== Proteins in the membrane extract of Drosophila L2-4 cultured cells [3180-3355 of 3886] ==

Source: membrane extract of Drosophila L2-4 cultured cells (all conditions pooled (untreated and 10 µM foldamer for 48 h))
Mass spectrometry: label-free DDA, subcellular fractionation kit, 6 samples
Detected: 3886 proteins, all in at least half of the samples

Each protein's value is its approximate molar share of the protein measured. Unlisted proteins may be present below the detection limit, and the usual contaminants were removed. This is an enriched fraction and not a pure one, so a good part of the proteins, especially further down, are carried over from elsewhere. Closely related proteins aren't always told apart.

3180. DNA methyltransferase 1-associated protein 1 (DMAP1) [Q7K3D8]  5 ppm
3181. LP07472p (SKI3) [Q6NNB2]  5 ppm
3182. LP22840p (CG5822) [Q7KTP7]  5 ppm, seen in 4 of 6
3183. Calcium uniporter protein, mitochondrial (MCU) [Q8IQ70]  5 ppm
3184. Gamma-glutamylcyclotransferase (Dmel\CG2540) [Q9VYK7]  5 ppm
3185. Moesin/ezrin/radixin homolog 1 (Cdep) [A0A0C4DHA1]  5 ppm
3186. Uncharacterized protein (Dmel\CG32176) [Q9VVG9]  4.9 ppm
3187. Phosphoenolpyruvate carboxykinase [GTP] (Pepck1) [P20007]  4.9 ppm
3188. Solute carrier organic anion transporter family member 74D (Oatp74D) [Q9VVH9]  4.9 ppm
3189. Transcription factor Ken (ken) [O77459]  4.9 ppm
3190. Without children, isoform D (woc) [A0A0B4KI43]  4.9 ppm
3191. GH06023p (Rpp30) [Q9VPM0]  4.9 ppm, seen in 4 of 6
3192. FI05332p (l(3)72Dn) [Q9VUZ6]  4.8 ppm
3193. RE59232p (CG7477) [Q9VEG8]  4.8 ppm, seen in 4 of 6
3194. Methyltransferase 2, isoform C (Mt2) [Q9VKB3]  4.8 ppm, seen in 5 of 6
3195. GPI ethanolamine phosphate transferase 3 (CG12263-RA) [A1ZB84]  4.8 ppm
3196. Protein VAC14 homolog (CG5608-RA) [Q9VG59]  4.8 ppm, seen in 5 of 6
3197. Conserved oligomeric Golgi complex subunit 1 (Cog1) [Q9VGC3]  4.8 ppm
3198. Acyl-coenzyme A oxidase (Acox3) [Q9VMD7]  4.8 ppm
3199. Uncharacterized protein, isoform M (Dmel\CG34417) [M9PJ79]  4.8 ppm
3200. EG:103B4.3 protein (Mct1) [Q9W509]  4.8 ppm
3201. LD08641p (CT42388) [Q9VQI2]  4.8 ppm
3202. Sister chromatid cohesion protein DCC1 (Dmel\CG11788) [Q4V3Z5]  4.8 ppm
3203. Beag (beag) [Q9VHH8]  4.8 ppm
3204. GH27479p (Tsp) [Q8T0I9]  4.8 ppm
3205. LD30049p (LD30049) [Q9W047]  4.8 ppm
3206. Mitoguardin (Miga) [Q9W3F7]  4.8 ppm
3207. Exosome complex component 10 homolog (Rrp6) [Q9VFF3]  4.7 ppm
3208. Rho GTPase activating protein at 15B, isoform B (RhoGAP15B) [Q0KHR5]  4.7 ppm
3209. Zinc finger protein 277 (CG9890) [Q9W1V7]  4.7 ppm
3210. Poly(ADP-ribose) glycohydrolase (Parg) [O46043]  4.7 ppm
3211. Protein lap4 (scrib) [Q7KRY7]  4.7 ppm
3212. Importin beta11 (Ranbp11) [Q7K0Q2]  4.7 ppm
3213. nicotinamidase (Naam) [Q9VDU7]  4.7 ppm
3214. Transcription activator GAGA (Trl) [Q08605]  4.7 ppm, seen in 3 of 6
3215. LD33094p (Liprin-alpha) [Q9VM93]  4.7 ppm
3216. BIR repeat containing ubiquitin-conjugating enzyme, isoform C (Bruce) [A0A0B4KH36]  4.7 ppm
3217. RINT1-like protein (Rint1) [Q9VS46]  4.7 ppm
3218. ATP-dependent helicase brm (brm) [P25439]  4.6 ppm
3219. FI17537p1 (Dmel\CG4291) [Q9VPU4]  4.6 ppm, seen in 4 of 6
3220. DENN domain-containing protein Crag (Crag) [Q9W3D3]  4.6 ppm
3221. BRWD3 (BRWD3) [Q9VC96]  4.6 ppm
3222. Protein LTV1 homolog (LTV1) [Q7KN79]  4.6 ppm, seen in 4 of 6
3223. NAD-dependent protein deacylase Sirt4 (Sirt4) [Q8IRR5]  4.6 ppm, seen in 5 of 6
3224. Importin subunit alpha (Kap-alpha1) [O76521]  4.6 ppm
3225. Conserved oligomeric Golgi complex subunit 3 (Cog3) [Q961G1]  4.6 ppm
3226. Ectopic P granules protein 5 homolog (Epg5) [Q9VE34]  4.6 ppm
3227. AT26258p (Dmel\CG14346) [Q9VQ06]  4.5 ppm, seen in 4 of 6
3228. alpha-1,2-Mannosidase (alpha-Man-Ib) [Q9VAP8]  4.5 ppm
3229. Elongation of very long chain fatty acids protein (CG9798) [Q95T98]  4.5 ppm
3230. TBC1 domain family member 13 (GAPsec) [Q9VSM8]  4.5 ppm
3231. Integrin alpha-PS1 (mew) [Q24247]  4.5 ppm
3232. Nucleoporin seh1 (Nup44A) [Q7K2X8]  4.5 ppm
3233. Uncoordinated 115b, isoform B (Unc-115b) [Q8INN5]  4.5 ppm
3234. Lysine-specific demethylase 5 (Kdm5) [Q9VMJ7]  4.5 ppm
3235. CHK domain ov2 (CHKov2) [Q9VBS0]  4.5 ppm, seen in 5 of 6
3236. Nuclear pore complex protein Nup58 (Nup58) [Q9VDV3]  4.5 ppm
3237. Brahma associated protein 170kD (Bap170) [A1Z6M0]  4.5 ppm
3238. Mesoderm-expressed 2, isoform B (Mes2) [Q9VNP3]  4.5 ppm, seen in 4 of 6
3239. Claret, isoform A (ca) [Q9VAG5]  4.5 ppm
3240. IP04436p (Ugt36A1) [Q9VQT0]  4.4 ppm
3241. HL02936p (Dmel\CG1847) [Q9VYT2]  4.4 ppm, seen in 4 of 6
3242. Glutamyl-tRNA(Gln) amidotransferase subunit B, mitochondrial (GatB) [Q9VCD0]  4.4 ppm, seen in 5 of 6
3243. FI18256p1 (Pop1) [Q7KVW2]  4.4 ppm
3244. Exocyst complex component 4 (Sec8) [Q9VNH6]  4.4 ppm
3245. Complex I-MWFE (ND-MWFE) [A8DYC4]  4.4 ppm, seen in 3 of 6
3246. Uncharacterized protein (Tti1) [Q9VH80]  4.4 ppm
3247. Ribosome-releasing factor 2, mitochondrial (mRRF2) [Q9VCX4]  4.4 ppm
3248. Serendipity locus protein delta (Sry-delta) [P07664]  4.4 ppm
3249. Kinesin-like protein subito (sub) [Q9V877]  4.4 ppm, seen in 5 of 6
3250. ArfGAP with SH3 domain, ANK repeat and PH domain-containing protein (Asap) [A1Z7A6]  4.4 ppm
3251. Guanylate kinase-associated protein mars (mars) [Q7K3L1]  4.4 ppm, seen in 4 of 6
3252. FI24011p1 (Dmel\CG7458) [Q9VNW8]  4.3 ppm, seen in 5 of 6
3253. Uncharacterized protein, isoform A (Dmc1) [Q0E9B5]  4.3 ppm
3254. Insulator binding factor 1, isoform A (Ibf1) [Q9VHG5]  4.3 ppm, seen in 3 of 6
3255. GlcNAc kinase (Dmel\CG6218) [Q9VF86]  4.3 ppm
3256. Mekk1, isoform D (Mekk1) [Q9VE37]  4.3 ppm
3257. Aladin (Aladin) [Q9W351]  4.3 ppm, seen in 5 of 6
3258. LD24968p (Dmel\CG3847) [Q9W403]  4.3 ppm, seen in 4 of 6
3259. Extracellular sulfatase SULF-1 homolog (Sulf1) [Q9VEX0]  4.3 ppm, seen in 4 of 6
3260. Insulator su(Hw) mRNA adaptor, isoform D (cg4266) [A0A0B4LH25]  4.3 ppm
3261. Female sterile (1) Yb (fs(1)Yb) [Q9W4W2]  4.3 ppm
3262. Transcription elongation factor B polypeptide 3 (EloA) [Q9VCP0]  4.3 ppm
3263. LD24704p (Dmel\CG16903) [Q9W526]  4.3 ppm
3264. LD28546p (Dmel\CG2924) [Q29R09]  4.3 ppm, seen in 4 of 6
3265. Integrator complex subunit 9 (IntS9) [Q95TS5]  4.3 ppm, seen in 5 of 6
3266. Protein ST7 homolog (CG3634) [Q9VPB1]  4.3 ppm, seen in 5 of 6
3267. Dimethyladenosine transferase 2, mitochondrial (mtTFB2) [Q9VH38]  4.3 ppm
3268. Vacuolar protein-sorting-associated protein 36 (Vps36) [Q9VU87]  4.2 ppm
3269. Tetratricopeptide repeat domain 7, isoform B (l(2)k14710) [A0A0B4K7H0]  4.2 ppm
3270. Protein strawberry notch (sno) [A8JUV0]  4.2 ppm
3271. Peptidyl-prolyl cis-trans isomerase (UKL) [Q9XYZ6]  4.2 ppm, seen in 5 of 6
3272. Phosphatidylinositol 4-phosphate 5-kinase type-1 sktl (sktl) [Q9W2R3]  4.2 ppm
3273. Exocyst complex component 2 (Sec5) [Q9VQQ9]  4.2 ppm
3274. Apoptosis and caspase activation inhibitor, isoform A (Aven) [Q9VYK8]  4.2 ppm, seen in 5 of 6
3275. Ribonuclease H1 (rnh1) [A1Z768]  4.2 ppm, seen in 3 of 6
3276. GPN-loop GTPase 3 (NEST:bs33f03) [Q9VI70]  4.2 ppm, seen in 4 of 6
3277. Decapping and exoribonuclease protein Rai1 (Rai1) [Q9VXA8]  4.2 ppm, seen in 5 of 6
3278. Negative elongation factor A (Nelf-A) [Q86NP2]  4.2 ppm
3279. Histone-lysine N-methyltransferase eggless (egg) [Q32KD2]  4.2 ppm
3280. Uncharacterized protein, isoform B (Dmel\CG9915) [A8JV07]  4.2 ppm
3281. Cell division cycle 16 (Cdc16) [Q9VCN6]  4.2 ppm
3282. Activated Cdc42 kinase-like (Ack-like) [Q9I7F7]  4.2 ppm
3283. Cleavage and polyadenylation specificity factor 73 (Cpsf73) [Q9VE51]  4.2 ppm
3284. Muscle-specific protein 300 kDa, isoform G (Msp300) [M9MRJ4]  4.1 ppm
3285. LD23856p (FBgn 33734) [Q7K4T8]  4.1 ppm, seen in 4 of 6
3286. Probable ATP-dependent RNA helicase DDX55 homolog (CG9630) [Q9VHU1]  4.1 ppm, seen in 5 of 6
3287. RE11167p (Dmel\CG6686) [Q9VKD8]  4.1 ppm
3288. RE04053p (Upf2) [Q9W3L1]  4.1 ppm
3289. Cyclic GMP-AMP synthase-like protein (CG7194) [Q9VSH0]  4.1 ppm
3290. Uncharacterized protein, isoform B (CG5004-RA) [M9MSQ1]  4.1 ppm
3291. Zinc finger protein 1 (zfh1) [P28166]  4.1 ppm
3292. Iduronate 2-sulfatase (Ids) [Q9VZP8]  4.1 ppm, seen in 5 of 6
3293. NADP-retinol dehydrogenase (CG30491;CG30495) [Q7JUS1]  4.1 ppm
3294. Serine/threonine-protein kinase minibrain (mnb) [P49657]  4.1 ppm
3295. Protein FAM91A1 (Dmel\CG7600) [Q9XZ12]  4.1 ppm
3296. Origin recognition complex subunit 2 (Orc2) [Q24168]  4.1 ppm
3297. Arginyl-tRNA synthetase (ArgRS-m) [Q8SXK2]  4.1 ppm
3298. Transcription initiation factor TFIID subunit 7 (Taf7) [Q9VHY5]  4.1 ppm, seen in 5 of 6
3299. LP10161p (Dmel\CG17068) [Q9VR80]  4 ppm
3300. RluA pseudouridine synthase 2, isoform C (RluA-2) [M9MRH0]  4 ppm
3301. Leucine-rich repeat protein soc-2 homolog (Sur-8) [Q9VEK6]  4 ppm, seen in 4 of 6
3302. GH15225p (Ulp1) [Q9VWK5]  4 ppm
3303. Drosha (drosha) [Q7KNF1]  4 ppm
3304. GPI ethanolamine phosphate transferase 2 (CG2144-RA) [A1Z705]  4 ppm
3305. Protein TAPT1 homolog (CG7218) [Q9VED0]  4 ppm
3306. Splicing factor 45 (Spf45) [Q7PL82]  4 ppm, seen in 4 of 6
3307. Histone deacetylase (HDAC4) [Q59E49]  4 ppm
3308. HECT-type E3 ubiquitin transferase (HUWE1) [X2JF83]  4 ppm
3309. Uncharacterized protein, isoform C (CG5568) [M9PEA1]  4 ppm
3310. Non-specific lethal 1, isoform F (nsl1) [Q0KI68]  4 ppm
3311. FI17508p1 (Pcif1) [Q9VPB7]  4 ppm, seen in 5 of 6
3312. Survival of motor neuron-related-splicing factor 30 (Spf30) [Q95RI7]  3.9 ppm
3313. Serine/threonine-protein kinase Doa (Doa) [P49762]  3.9 ppm
3314. Sulfhydryl oxidase (Qsox1) [Q7JQR3]  3.9 ppm, seen in 4 of 6
3315. Tyrosine-protein kinase (Csk) [Q7KSQ2]  3.9 ppm
3316. BCS1-like protein (Dmel\CG4908) [Q9VL22]  3.9 ppm
3317. Golgi-localized, gamma-adaptin ear containing, ARF binding protein (Gga) [Q9W329]  3.9 ppm
3318. GST-containing FLYWCH zinc-finger protein (gfzf) [Q6NP69]  3.8 ppm, seen in 5 of 6
3319. Minotaur, isoform B (mino) [Q8IMM7]  3.8 ppm
3320. Ubiquitin-like modifier-activating enzyme ATG7 (Atg7) [Q7JY94]  3.8 ppm
3321. Glycogen debrancher (BEST:GH22856) [Q7KVP4]  3.8 ppm
3322. Phosphatidylinositol-3,5-bisphosphate 3-phosphatase (mtm) [Q9VMI9]  3.8 ppm
3323. SD03340p (Dmel\CG15478) [Q9W3Q4]  3.8 ppm
3324. Transcription factor Dp (Dp) [Q24318]  3.8 ppm
3325. Adherens junction protein p120 (p120ctn) [Q7PLI0]  3.8 ppm
3326. LD20590p (vers) [Q9VTT2]  3.8 ppm
3327. Abnormal oocyte (abo) [Q9VKM4]  3.8 ppm
3328. Small nuclear ribonucleoprotein F (SmF) [Q24297]  3.8 ppm, seen in 4 of 6
3329. GH01043p (Dmel\CG8064) [Q9VE98]  3.8 ppm
3330. Uncharacterized protein, isoform C (Dmel\CG6928) [M9PC87]  3.8 ppm
3331. Molybdopterin synthase catalytic subunit (Mocs2B) [Q9VBX2]  3.8 ppm
3332. Uncharacterized protein, isoform C (CG6479-RB) [M9PFY2]  3.8 ppm
3333. ADP-ribosylarginine hydrolase CG2909 (CG2909) [Q9W2W5]  3.8 ppm
3334. FI02109p (lincRNA.1023) [Q9VWC7]  3.8 ppm
3335. DNA polymerase epsilon catalytic subunit 1 (PolE1) [Q9VCN1]  3.7 ppm
3336. RNase NYN domain-containing protein (CG13588) [Q9W135]  3.7 ppm
3337. Phosphorylase kinase (PhKgamma) [X2JEJ4]  3.7 ppm, seen in 4 of 6
3338. ARF GTPase-activating protein Git (Git) [Q95RG8]  3.7 ppm
3339. RE40923p (BcDNA:RE40923) [Q8I0T1]  3.7 ppm
3340. NADPH-dependent diflavin oxidoreductase 1 (Dmel\CG13667) [Q9VSJ5]  3.7 ppm
3341. S-adenosylmethionine mitochondrial carrier protein homolog (CG4743) [Q9VBN7]  3.7 ppm, seen in 5 of 6
3342. Kinesin-like protein (Kif3C) [Q9V4A1]  3.7 ppm
3343. GEO07715p1 (Dmel\CG31142) [Q8SYR5]  3.7 ppm, seen in 5 of 6
3344. Negative elongation factor B (NELF-B) [Q9Y113]  3.7 ppm
3345. Centrosomin (cnn) [P54623]  3.7 ppm
3346. RE68879p (Dmel\CG17168) [Q9W5Q1]  3.7 ppm, seen in 5 of 6
3347. FI11703p (vtd) [O96689]  3.7 ppm
3348. LD44732p (Dmel\CG11586) [Q9VZF0]  3.7 ppm, seen in 4 of 6
3349. Protein TIPIN homolog (CG10336) [Q8INX3]  3.7 ppm, seen in 4 of 6
3350. FI01127p (Vsx1) [Q9W4B2]  3.7 ppm, seen in 5 of 6
3351. BRCA1-associated protein (Dmel\CG5555) [Q9VDZ1]  3.7 ppm, seen in 5 of 6
3352. DDB1- and CUL4-associated factor 7 (wap) [Q9VR53]  3.7 ppm, seen in 4 of 6
3353. GH06222p (Dmel\CG13124) [Q8MRQ1]  3.7 ppm, seen in 5 of 6
3354. E3 ubiquitin-protein ligase Ufd4 (Ufd4) [Q9VL06]  3.7 ppm
3355. Uncharacterized protein, isoform C (DmTOM1) [M9PF36]  3.7 ppm, seen in 4 of 6